## myl12.2 (Myosin, light chain 12, genome duplicate 2), Danio rerio

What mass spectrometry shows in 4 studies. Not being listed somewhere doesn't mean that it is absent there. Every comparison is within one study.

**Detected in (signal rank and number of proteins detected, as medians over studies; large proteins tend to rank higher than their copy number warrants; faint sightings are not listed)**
* larval trunk  #910 of 5700 (1 study)
* eye  #300 of 560 (1 study)
* embryo  #870 of 3800 (1 study)
* liver  #2200 of 5200 (1 study)